Cyp7a1, Cytochrome P450 7A1, Rattus norvegicus

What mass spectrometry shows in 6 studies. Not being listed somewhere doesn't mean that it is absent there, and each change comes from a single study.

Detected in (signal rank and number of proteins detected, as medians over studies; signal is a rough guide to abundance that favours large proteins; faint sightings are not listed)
liver	no. 1500 of 3400 (5 studies, 1100 to 2100)

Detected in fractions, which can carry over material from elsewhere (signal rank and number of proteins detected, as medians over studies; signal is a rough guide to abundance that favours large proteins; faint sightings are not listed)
liver, microsomes	no. 560 of 5400 (1 study)

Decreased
liver of rats | ZSF1 obese HFpEF vs WKY control | 1.8-fold (n=5)